S-adenosylmethionine synthase (LOC100279822) in Zea mays

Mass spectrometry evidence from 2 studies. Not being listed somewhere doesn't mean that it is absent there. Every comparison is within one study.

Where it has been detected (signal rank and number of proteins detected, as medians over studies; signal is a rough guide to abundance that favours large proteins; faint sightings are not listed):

leaf  rank 390 of 1200 (1 study)

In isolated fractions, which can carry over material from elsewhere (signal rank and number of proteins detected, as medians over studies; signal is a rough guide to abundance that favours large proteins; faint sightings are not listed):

leaf, depleted of abundant proteins  rank 46 of 2100 (1 study)

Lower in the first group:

RuBisCO-depleted leaf extracts of maize inbred B73 | drought (10 days) vs well-watered, in inbred B73 | 3.1× (n=3)